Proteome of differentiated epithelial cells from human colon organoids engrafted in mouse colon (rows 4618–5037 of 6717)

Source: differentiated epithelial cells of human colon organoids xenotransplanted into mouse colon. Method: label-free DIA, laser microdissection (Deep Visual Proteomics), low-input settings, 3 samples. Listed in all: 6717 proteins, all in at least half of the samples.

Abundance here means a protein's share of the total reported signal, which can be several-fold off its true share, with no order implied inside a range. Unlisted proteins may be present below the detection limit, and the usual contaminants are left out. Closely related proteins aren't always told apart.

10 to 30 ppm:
Angio-associated migratory cell protein (AAMP); Histo-blood group ABO system transferase (ABO); Lysosomal acid phosphatase (ACP2); Androglobin (ADGB); Adhesion G-protein coupled receptor G6 (ADGRG6); Actin filament-associated protein 1 (AFAP1); ATPase family gene 2 protein homolog B (AFG2B); Protein ELYS (AHCTF1).
Retinaldehyde dehydrogenase 3 (ALDH1A3); Dol-P-Man:Man(7)GlcNAc(2)-PP-Dol alpha-1,6-mannosyltransferase (ALG12); Dolichyl pyrophosphate Man9GlcNAc2 alpha-1,3-glucosyltransferase (ALG6); RNA demethylase ALKBH5 (ALKBH5); N-acetylglucosamine-6-phosphate deacetylase (AMDHD2); Anaphase-promoting complex subunit 7 (ANAPC7); Ankyrin repeat and LEM domain-containing protein 2 (ANKLE2); Ankyrin repeat and MYND domain-containing protein 2 (ANKMY2).
Anthrax toxin receptor 2 (ANTXR2); AP-1 complex subunit sigma-2 (AP1S2); Rho GTPase-activating protein 32 (ARHGAP32); Rho GTPase-activating protein 44 (ARHGAP44); Rho GTPase-activating protein 5 (ARHGAP5); AT-rich interactive domain-containing protein 4A (ARID4A); Autophagy protein 5 (ATG5); Calcium-transporting ATPase type 2C member 2 (ATP2C2).
Advillin (AVIL); Galactosylgalactosylxylosylprotein 3-beta-glucuronosyltransferase 3 (B3GAT3); Beta-1,4-N-acetylgalactosaminyltransferase 3 (B4GALNT3); Bcl-2-like protein 1 (BCL2L1); Bcl-2-like protein 13 (BCL2L13); Beclin-1 (BECN1); Biogenesis of lysosome-related organelles complex 1 subunit 4 (BLOC1S4); Biorientation of chromosomes in cell division protein 1-like 1 (BOD1L1).
Integrator complex assembly factor BRAT1 (BRAT1); Breast cancer metastasis-suppressor 1 (BRMS1); Protein C10 (C12orf57); UPF0449 protein C19orf25 (C19orf25); UPF0462 protein C4orf33 (C4orf33); Uncharacterized protein C6orf47 (C6orf47); Carbonic anhydrase 13 (CA13); Carbonic anhydrase-related protein (CA8).
Calpain-15 (CAPN15); Calcyphosin (CAPS); Caspase-8 (CASP8); Coiled-coil domain-containing protein 43 (CCDC43); Vacuolar fusion protein CCZ1 homolog B (CCZ1B/CCZ1); CD151 antigen (CD151); Platelet glycoprotein 4 (CD36); Cyclin-dependent kinase 12 (CDK12).
Chromodomain Y-like protein (CDYL); Cell adhesion molecule CEACAM1 (CEACAM1); Cell adhesion molecule CEACAM6 (CEACAM6); Centrosomal protein of 76 kDa (CEP76); Craniofacial development protein 1 (CFDP1); CGG triplet repeat-binding protein 1 (CGGBP1); Chromodomain-helicase-DNA-binding protein 1 (CHD1); Charged multivesicular body protein 5 (CHMP5).
Cytosolic iron-sulfur assembly component 2B (CIAO2B); Cytosolic iron-sulfur assembly component 3 (CIAO3); COX assembly mitochondrial protein 2 homolog (CMC2); Protein CMSS1 (CMSS1); CCR4-NOT transcription complex subunit 11 (CNOT11); Cytochrome c oxidase assembly factor 4 homolog, mitochondrial (COA4); Protein cordon-bleu (COBL); Ubiquinone biosynthesis protein COQ4 homolog, mitochondrial (COQ4).
Cytochrome c oxidase assembly protein COX16 homolog, mitochondrial (COX16); Cytoplasmic polyadenylation element-binding protein 2 (CPEB2); Copine-2 (CPNE2); Capping protein-inhibiting regulator of actin dynamics (CRACD); Protein disulfide isomerase CRELD1 (CRELD1); Quinone oxidoreductase-like protein 1 (CRYZL1); Cystatin-D (CST5); Transcriptional repressor CTCF (CTCF).
Carboxy-terminal domain RNA polymerase II polypeptide A small phosphatase 1 (CTDSP1); Cathepsin E (CTSE); Cytochrome P450 3A5 (CYP3A5); DDB1- and CUL4-associated factor 1 (DCAF1); DDB1- and CUL4-associated factor 8 (DCAF8); Deoxycytidine kinase (DCK); Dynactin subunit 5 (DCTN5); DCN1-like protein 1 (DCUN1D1).
DCN1-like protein 5 (DCUN1D5); ATP-dependent RNA helicase DDX19B (DDX19B); Diacylglycerol kinase zeta (DGKZ); Probable ATP-dependent RNA helicase DHX37 (DHX37); ATP-dependent RNA helicase DHX8 (DHX8); DIS3-like exonuclease 2 (DIS3L2); DnaJ homolog subfamily A member 4 (DNAJA4); Deoxynucleotidyltransferase terminal-interacting protein 1 (DNTTIP1).
Deoxyhypusine hydroxylase (DOHH); 2-(3-amino-3-carboxypropyl)histidine synthase subunit 1 (DPH1); Dipeptidyl peptidase 9 (DPP9); tRNA-dihydrouridine(47) synthase [NAD(P)(+)]-like (DUS3L); Dual specificity protein phosphatase 12 (DUSP12); Dymeclin (DYM); ER degradation-enhancing alpha-mannosidase-like protein 3 (EDEM3); Egl nine homolog 1 (EGLN1).
ETS-related transcription factor Elf-3 (ELF3); Elongator complex protein 4 (ELP4); ER membrane protein complex subunit 6 (EMC6); Uridylate-specific endoribonuclease (ENDOU); Cytosolic endo-beta-N-acetylglucosaminidase (ENGASE); Bis(5'-adenosyl)-triphosphatase ENPP4 (ENPP4); GTPase Era, mitochondrial (ERAL1); General transcription and DNA repair factor IIH helicase/translocase subunit XPB (ERCC3).
ETS domain-containing transcription factor ERF (ERF); Transcription factor ETV6 (ETV6); Exosome complex component RRP46 (EXOSC5); Exosome complex component RRP45 (EXOSC9); 40-kDa huntingtin-associated protein (F8A1); Constitutive coactivator of peroxisome proliferator-activated receptor gamma (FAM120B); Protein FAM3A (FAM3A); FERM, ARHGEF and pleckstrin domain-containing protein 2 (FARP2).
FAST kinase domain-containing protein 1, mitochondrial (FASTKD1); FGFR1 oncogene partner 2 (FGFR1OP2); FGGY carbohydrate kinase domain-containing protein (FGGY); FHF complex subunit HOOK-interacting protein 1B (FHIP1B); Four and a half LIM domains protein 3 (FHL3); Choline/ethanolamine transporter FLVCR1 (FLVCR1); Formin-1 (FMN1); Fibromodulin (FMOD).
Fructosamine-3-kinase (FN3K); Fos-related antigen 2 (FOSL2); Fibrous sheath-interacting protein 2 (FSIP2); Gamma-aminobutyric acid receptor-associated protein (GABARAP); Probable polypeptide N-acetylgalactosaminyltransferase 8 (GALNT8); Glutamine amidotransferase-like class 1 domain-containing protein 1 (GATD1); Non-lysosomal glucosylceramidase (GBA2); Glycerophosphodiester phosphodiesterase 1 (GDE1).
Gamma-glutamylaminecyclotransferase (GGACT); GH3 domain-containing protein (GHDC); Beta-galactosidase-1-like protein 2 (GLB1L2); GEM-interacting protein (GMIP); Guanine nucleotide-binding protein G(I)/G(S)/G(O) subunit gamma-2 (GNG2); Nucleolar GTP-binding protein 2 (GNL2); Glucosamine-6-phosphate deaminase 2 (GNPDA2); Glycogen synthase kinase-3 alpha (GSK3A).
Glutathione S-transferase theta-1 (GSTT1); General transcription factor 3C polypeptide 4 (GTF3C4); PTB domain-containing engulfment adapter protein 1 (GULP1); 2-hydroxyacyl-CoA lyase 1 (HACL1); Hematopoietic lineage cell-specific protein (HCLS1); Guanosine-3',5'-bis(diphosphate) 3'-pyrophosphohydrolase MESH1 (HDDC3); Haloacid dehalogenase-like hydrolase domain-containing protein 2 (HDHD2); E3 ubiquitin-protein ligase HERC2 (HERC2).
Adenosine 5'-monophosphoramidase HINT3 (HINT3); HIRA-interacting protein 3 (HIRIP3); Biotin--protein ligase (HLCS); Hepatocyte nuclear factor 1-alpha (HNF1A); 4-hydroxyphenylpyruvate dioxygenase-like protein (HPDL); 3 beta-hydroxysteroid dehydrogenase/Delta 5-->4-isomerase type 1 (HSD3B1); Heat shock 70 kDa protein 1-like (HSPA1L); Heat shock protein beta-8 (HSPB8).
Alpha-L-iduronidase (IDUA); Interferon-induced helicase C domain-containing protein 1 (IFIH1); Interferon gamma receptor 1 (IFNGR1); Insulin-like growth factor 1 receptor (IGF1R); U3 small nucleolar ribonucleoprotein protein IMP3 (IMP3); Protein IMPACT (IMPACT); Phosphatidylinositide phosphatase SAC2 (INPP5F); Integrator complex subunit 5 (INTS5).
IQ motif and SEC7 domain-containing protein 2 (IQSEC2); Interferon regulatory factor 2-binding protein 1 (IRF2BP1); Immunoglobulin superfamily containing leucine-rich repeat protein (ISLR); Inositol-3-phosphate synthase 1 (ISYNA1); Integrin alpha-4 (ITGA4); Inositol-trisphosphate 3-kinase A (ITPKA); Inositol-trisphosphate 3-kinase C (ITPKC); KN motif and ankyrin repeat domain-containing protein 1 (KANK1).
Lysine-specific demethylase 2A (KDM2A); Protein KHNYN (KHNYN); Kinesin-like protein KIF14 (KIF14); Kinesin-like protein KIF1B (KIF1B); Kelch-like protein 18 (KLHL18); Dolichyl-diphosphooligosaccharide--protein glycosyltransferase subunit KCP2 (KRTCAP2); DNA ligase 4 (LIG4); Protein LRATD1 (LRATD1).
Leucine-rich repeat and calponin homology domain-containing protein 4 (LRCH4); Low-density lipoprotein receptor-related protein 10 (LRP10); Low-density lipoprotein receptor-related protein 2 (LRP2); Leucine-rich repeat-containing protein 41 (LRRC41); Putative RNA-binding protein Luc7-like 1 (LUC7L); LYR motif-containing protein 4 (LYRM4); Macoilin (MACO1); Mitogen-activated protein kinase kinase kinase 20 (MAP3K20).
Mitogen-activated protein kinase kinase kinase 7 (MAP3K7); Microtubule-associated serine/threonine-protein kinase 2 (MAST2); Colorectal mutant cancer protein (MCC); Mediator of DNA damage checkpoint protein 1 (MDC1); Midasin (MDN1); Mediator of RNA polymerase II transcription subunit 24 (MED24); eEF1A lysine and N-terminal methyltransferase (METTL13); N(6)-adenosine-methyltransferase non-catalytic subunit METTL14 (METTL14).
N(6)-adenosine-methyltransferase catalytic subunit METTL3 (METTL3); Mitochondrial fission factor (MFF); Alpha-1,3-mannosyl-glycoprotein 4-beta-N-acetylglucosaminyltransferase B (MGAT4B); Alpha-1,6-mannosylglycoprotein 6-beta-N-acetylglucosaminyltransferase A (MGAT5); Methylated-DNA--protein-cysteine methyltransferase (MGMT); [F-actin]-monooxygenase MICAL2 (MICAL2); MICOS complex subunit MIC13 (MICOS13); Calcium uptake protein 2, mitochondrial (MICU2).
Mitotic deacetylase-associated SANT domain protein (MIDEAS); Mesoderm induction early response protein 1 (MIER1); Multiple inositol polyphosphate phosphatase 1 (MINPP1); Matrix metalloproteinase-14 (MMP14); Adenylyltransferase and sulfurtransferase MOCS3 (MOCS3); Vacuolar fusion protein MON1 homolog B (MON1B); MORC family CW-type zinc finger protein 3 (MORC3); Mortality factor 4-like protein 2 (MORF4L2).
U3 small nucleolar ribonucleoprotein protein MPP10 (MPHOSPH10); Large ribosomal subunit protein mL51 (MRPL51); Large ribosomal subunit protein mL55 (MRPL55); Small ribosomal subunit protein bS21m (MRPS21); DNA mismatch repair protein Msh3 (MSH3); Metastasis-associated protein MTA3 (MTA3); Mitochondrial amidoxime-reducing component 1 (MTARC1); Mitochondrial fission process protein 1 (MTFP1).
Poly(A) RNA polymerase, mitochondrial (MTPAP); Mucin-4 (MUC4); Myelin expression factor 2 (MYEF2); Myogenesis-regulating glycosidase (MYORG); Mitotic-spindle organizing protein 2B (MZT2B); Neurobeachin-like protein 1 (NBEAL1); Condensin complex subunit 3 (NCAPG); Protein arginine methyltransferase NDUFAF7, mitochondrial (NDUFAF7).
Nexilin (NEXN); NF-kappa-B inhibitor alpha (NFKBIA); Peptide-N(4)-(N-acetyl-beta-glucosaminyl)asparagine amidase (NGLY1); NHS-like protein 1 (NHSL1); MKI67 FHA domain-interacting nucleolar phosphoprotein (NIFK); Notchless protein homolog 1 (NLE1); NLR family member X1 (NLRX1); Nucleolar complex protein 4 homolog (NOC4L).
Nucleolar protein 11 (NOL11); U3 small nucleolar RNA-associated protein NOL7 (NOL7); Polynucleotide 5'-hydroxyl-kinase NOL9 (NOL9); H/ACA ribonucleoprotein complex subunit 3 (NOP10); Nucleolar protein 9 (NOP9); NADPH oxidase organizer 1 (NOXO1); 28S rRNA (cytosine-C(5))-methyltransferase (NSUN5); 7-methylguanosine phosphate-specific 5'-nucleotidase (NT5C3B).
5'-nucleotidase (NT5E); NEDD8 ultimate buster 1 (NUB1); NudC domain-containing protein 3 (NUDCD3); Nucleotide triphosphate diphosphatase NUDT15 (NUDT15); Metalloendopeptidase OMA1, mitochondrial (OMA1); 3-oxoacyl-[acyl-carrier-protein] synthase, mitochondrial (OXSM); Platelet-activating factor acetylhydrolase 2, cytoplasmic (PAFAH2); p21-activated protein kinase-interacting protein 1 (PAK1IP1).
Protein PALS1 (PALS1); Protein mono-ADP-ribosyltransferase PARP12 (PARP12); Protein mono-ADP-ribosyltransferase PARP9 (PARP9); InaD-like protein (PATJ); ProSAAS (PCSK1N); cGMP-specific 3',5'-cyclic phosphodiesterase (PDE5A); [Pyruvate dehydrogenase (acetyl-transferring)] kinase isozyme 2, mitochondrial (PDK2); [Pyruvate dehydrogenase [acetyl-transferring]]-phosphatase 2, mitochondrial (PDP2).
Peroxisomal membrane protein 11C (PEX11G); Lysine-specific demethylase PHF2 (PHF2); PHD finger protein 3 (PHF3); Piezo-type mechanosensitive ion channel component 1 (PIEZO1); Phosphatidylinositol 4-phosphate 3-kinase C2 domain-containing subunit beta (PIK3C2B); Phosphoinositide 3-kinase regulatory subunit 4 (PIK3R4); Peptidyl-prolyl cis-trans isomerase NIMA-interacting 4 (PIN4); Phosphatidylinositol 5-phosphate 4-kinase type-2 alpha (PIP4K2A).
Pirin (PIR); PI-PLC X domain-containing protein 1 (PLCXD1); Phospholipase D2 (PLD2); Pleckstrin homology domain-containing family O member 2 (PLEKHO2); Polyisoprenoid diphosphate/phosphate phosphohydrolase PLPP6 (PLPP6); Arginine/serine-rich protein PNISR (PNISR); RNA-binding protein PNO1 (PNO1); DNA polymerase alpha subunit B (POLA2).
DNA polymerase delta subunit 2 (POLD2); DNA polymerase epsilon subunit 3 (POLE3); DNA-directed RNA polymerase III subunit RPC6 (POLR3F); Suppressor of SWI4 1 homolog (PPAN); Liprin-beta-1 (PPFIBP1); Protein phosphatase 1L (PPM1L); Protein phosphatase 1 regulatory subunit 12B (PPP1R12B); Neurabin-1 (PPP1R9A).
Palmitoyl-protein thioesterase 1 (PPT1); Proline-rich protein PRCC (PRCC); cAMP-dependent protein kinase catalytic subunit beta (PRKACB); Protein kinase C alpha type (PRKCA); cGMP-dependent protein kinase 1 (PRKG1); Mitochondrial ribonuclease P catalytic subunit (PRORP); Vitamin K-dependent protein S (PROS1); Proteasome activator complex subunit 4 (PSME4).
Proline-serine-threonine phosphatase-interacting protein 2 (PSTPIP2); Prostacyclin synthase (PTGIS); Protein tyrosine phosphatase type IVA 1 (PTP4A1); Tyrosine-protein phosphatase non-receptor type 12 (PTPN12); Transcriptional regulator QRICH1 (QRICH1); Ras-related protein Rab-12 (RAB12); Ras-related protein Rab-23 (RAB23); Rab GTPase-activating protein 1-like (RABGAP1L).
Ras-related C3 botulinum toxin substrate 2 (RAC2); RNA guanine-N7 methyltransferase activating subunit (RAMAC); Ras-related protein Rap-2c (RAP2C); RNA-binding protein 34 (RBM34); RNA-binding protein with multiple splicing (RBPMS); RNA 3'-terminal phosphate cyclase-like protein (RCL1); REST corepressor 1 (RCOR1); Retinol dehydrogenase 10 (RDH10).
Replication factor C subunit 3 (RFC3); Rho-related GTP-binding protein RhoB (RHOB); Ras and Rab interactor 2 (RIN2); E3 ubiquitin-protein ligase RING1 (RING1); Regulator of microtubule dynamics protein 2 (RMDN2); Small ribosomal subunit protein uS14 (RPS29); Mitochondrial mRNA pseudouridine synthase RPUSD3 (RPUSD3); Ras-related GTP-binding protein A (RRAGA).
Ras-related GTP-binding protein C (RRAGC); Ribosomal RNA-processing protein 8 (RRP8); Remodeling and spacing factor 1 (RSF1); Arginine/serine-rich coiled-coil protein 2 (RSRC2); RWD domain-containing protein 1 (RWDD1); Splicing factor, arginine/serine-rich 19 (SCAF1); Protein SCAF11 (SCAF11); Stearoyl-CoA desaturase (SCD).
Secernin-1 (SCRN1); Signal peptide, CUB and EGF-like domain-containing protein 2 (SCUBE2); Splicing regulator SDE2 (SDE2); Ethanolaminephosphotransferase 1 (SELENOI); Septin-4 (SEPTIN4); Serine incorporator 5 (SERINC5); SH2 domain-containing protein 3A (SH2D3A); SH3 domain-containing protein 19 (SH3D19).
Mitochondrial ornithine transporter 1 (SLC25A15); Solute carrier family 26 member 6 (SLC26A6); UDP-N-acetylglucosamine transporter (SLC35A3); Glucose-6-phosphate exchanger SLC37A4 (SLC37A4); Metal cation symporter ZIP14 (SLC39A14); Sugar transporter SWEET1 (SLC50A1); Small integral membrane protein 22 (SMIM22); Protein-lysine N-trimethyltransferase SMYD5 (SMYD5).
Son of sevenless homolog 1 (SOS1); Sperm-associated antigen 1 (SPAG1); Spastin (SPAST); Kinetochore protein Spc24 (SPC24); Cytospin-A (SPECC1L); Maspardin (SPG21); 28S rRNA (uridine-N(3))-methyltransferase (SPOUT1); SPRY domain-containing protein 3 (SPRYD3).
Protein SPT2 homolog (SPTY2D1); Alpha-N-acetylgalactosaminide alpha-2,6-sialyltransferase 6 (ST6GALNAC6); Syntaxin-16 (STX16); Syntaxin-3 (STX3); Syntaxin-6 (STX6); Sin3 histone deacetylase corepressor complex component SDS3 (SUDS3); Pre-mRNA-splicing factor SYF2 (SYF2); Phosphatidate cytidylyltransferase, mitochondrial (TAMM41).
TRAF family member-associated NF-kappa-B activator (TANK); Transmembrane anterior posterior transformation protein 1 homolog (TAPT1); Tax1-binding protein 1 (TAX1BP1); TBC1 domain family member 5 (TBC1D5); Transcription elongation factor A protein 3 (TCEA3); Tudor domain-containing protein 7 (TDRD7); Telomere length regulation protein TEL2 homolog (TELO2); Dual specificity testis-specific protein kinase 2 (TESK2).
Dimethyladenosine transferase 1, mitochondrial (TFB1M); Dimethyladenosine transferase 2, mitochondrial (TFB2M); Transforming growth factor-beta receptor-associated protein 1 (TGFBRAP1); THO complex subunit 6 (THOC6); Mitochondrial import inner membrane translocase subunit Tim10 (TIMM10); Transmembrane 9 superfamily member 1 (TM9SF1); Translation machinery-associated protein 16 (TMA16); Voltage-gated chloride channel TMC4 (TMC4).
Transmembrane channel-like protein 6 (TMC6); Transmembrane protein 168 (TMEM168); Transmembrane protein 177 (TMEM177); Transmembrane protein 245 (TMEM245); Transmembrane protein 51 (TMEM51); TNFAIP3-interacting protein 1 (TNIP1); Transportin-2 (TNPO2); Tensin-3 (TNS3).
Target of EGR1 protein 1 (TOE1); TOX high mobility group box family member 4 (TOX4); E3 ubiquitin-protein ligase TRAF7 (TRAF7); Trafficking protein particle complex subunit 12 (TRAPPC12); Trafficking protein particle complex subunit 6B (TRAPPC6B); E3 ubiquitin-protein ligase TRIM32 (TRIM32); tRNA (guanine(37)-N(1))-methyltransferase (TRMT5); Transformation/transcription domain-associated protein (TRRAP).
TSC22 domain family protein 1 (TSC22D1); Tetraspanin-14 (TSPAN14); Pre-rRNA-processing protein TSR1 homolog (TSR1); Tetratricopeptide repeat protein 22 (TTC22); Tetratricopeptide repeat protein 4 (TTC4); Tubulin beta-2B chain (TUBB2B); Thioredoxin, mitochondrial (TXN2); Thioredoxin domain-containing protein 9 (TXNDC9).
Non-receptor tyrosine-protein kinase TYK2 (TYK2); Ubiquitin-associated domain-containing protein 1 (UBAC1); Ubiquitin-associated protein 2 (UBAP2); Ubiquitin-associated and SH3 domain-containing protein B (UBASH3B); Ubiquitin-conjugating enzyme E2 Q1 (UBE2Q1); Ubiquitin domain-containing protein UBFD1 (UBFD1); Protein unc-13 homolog D (UNC13D); Regulator of nonsense transcripts 2 (UPF2).
Unconventional prefoldin RPB5 interactor 1 (URI1); U3 small nucleolar RNA-associated protein 18 homolog (UTP18); Small subunit processome component 20 homolog (UTP20); U3 small nucleolar RNA-associated protein 25 homolog (UTP25); UV radiation resistance-associated gene protein (UVRAG); Guanine nucleotide exchange factor VAV2 (VAV2); Vacuolar protein sorting-associated protein 37B (VPS37B); Vacuolar protein sorting-associated protein 8 homolog (VPS8).
WASH complex subunit 2A (WASHC2A); WD repeat and HMG-box DNA-binding protein 1 (WDHD1); WD repeat-containing protein 26 (WDR26); WD repeat-containing protein 5 (WDR5); Xylulose kinase (XYLB); Transcriptional coactivator YAP1 (YAP1); Splicing factor YJU2 (YJU2); YTH domain-containing family protein 1 (YTHDF1).
Zinc finger and BTB domain-containing protein 7B (ZBTB7B); Zinc finger CCCH domain-containing protein 4 (ZC3H4); Palmitoyltransferase ZDHHC20 (ZDHHC20); Zinc finger FYVE domain-containing protein 16 (ZFYVE16).